Nynrin (Protein NYNRIN), Mus musculus

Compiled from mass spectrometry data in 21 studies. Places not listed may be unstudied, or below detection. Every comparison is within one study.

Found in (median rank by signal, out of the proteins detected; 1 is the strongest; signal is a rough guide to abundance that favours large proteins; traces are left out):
embryo head	no. 2000 of 7400 (1 study)
blastocyst	no. 2300 of 5100 (2 studies, 2100 to 2400)
pluripotent stem cells	no. 2800 of 7000 (1 study)
mammary tumor cells	no. 1800 of 2700 (1 study)
anterior presomitic mesoderm	no. 3000 of 7500 (1 study)
head	no. 2700 of 5800 (1 study)
posterior presomitic mesoderm	no. 3200 of 7400 (1 study)
somites	no. 3400 of 7500 (1 study)
embryo	no. 3100 of 5700 (1 study)
embryonic stem cells	no. 3600 of 7200 (3 studies, 1400 to 4100)
retinal progenitor cells	no. 3100 of 4700 (1 study)
bEnd.3 cells	no. 3500 of 5600 (1 study)
kidney	no. 4400 of 6800 (1 study)
mast cells	no. 4500 of 6600 (1 study)
glomeruli	no. 6100 of 9700 (1 study)
blood progenitor cells	no. 5800 of 8300 (1 study)

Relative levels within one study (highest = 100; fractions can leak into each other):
fractions of neural stem cells: cytosol 100, whole 61, nucleus 37

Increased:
96 h vs 0 h — mouse embryonic stem cell-derived gastruloids — quantified only in 96 h (n=3)
120 h vs 0 h — mouse embryonic stem cell-derived gastruloids — quantified only in 120 h (n=3)

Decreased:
Acly shRNA knockdown vs control — mouse C3H10T1/2 cells — 3× (n=3)
CYLD-deficient vs wild-type, day 4 of reprogramming — mouse embryonic fibroblasts and early iPSC colonies during reprogramming with Yamanaka factors — 1.9× (n=3)
postnatal day 1 vs embryonic day 15.5, wild type — whole lenses of postnatal day 1 C57BL/6J mice vs whole lenses of embryonic day 15.5 C57BL/6J mice — 1.3× (n=3)
IL-4 vs untreated — cultured primary mouse mast cells — 2.1× (n=4)
IgE and IL-4 vs untreated — cultured primary mouse mast cells — 1.8× (n=4)
IgE and IL-33 vs untreated — cultured primary mouse mast cells — 1.5× (n=4)
IL-4 and IL-33 vs untreated — cultured primary mouse mast cells — 2.4× (n=4)
IgE, IL-4 and IL-33 vs untreated — cultured primary mouse mast cells — 2.6× (n=4)

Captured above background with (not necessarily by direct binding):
FLAG-Eif4a2 isoform 1 pull-down vs empty FLAG vector — anti-FLAG pull-downs from Eif4a2-knockout mouse embryonic stem cells — quantified only in Eif4a2 iso1 (n=3)
FLAG-Eif4a2 PTC pull-down vs empty FLAG vector — anti-FLAG pull-downs from Eif4a2-knockout mouse embryonic stem cells — quantified only in Eif4a2 PTC (n=3)

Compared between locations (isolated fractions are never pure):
nucleus vs whole cell input — mouse neural stem cells — 1.6× lower (n=4)
nucleus vs cytosol — mouse neural stem cells — 2.7× lower (n=4)